## Bos taurus BCHE (Cholinesterase)

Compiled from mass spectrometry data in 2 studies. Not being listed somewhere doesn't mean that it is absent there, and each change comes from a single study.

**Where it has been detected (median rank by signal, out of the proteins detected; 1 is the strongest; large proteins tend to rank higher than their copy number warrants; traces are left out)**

- myoblasts: #1800 of 4800 (1 study)

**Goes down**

- heat inactivation after EV depletion vs no heat inactivation [small extracellular vesicles isolated by ultracentrifugation from foetal bovine serum]: 2.5x (n=3)
- heat inactivation after EV depletion vs heat inactivation before EV depletion [small extracellular vesicles isolated by ultracentrifugation from foetal bovine serum]: 2.3x (n=3)
- conventional differentiation medium vs undifferentiated myoblasts in myoblast medium [primary bovine myoblast lines derived from skeletal muscle and expanded in culture]: 1.6x (n=2)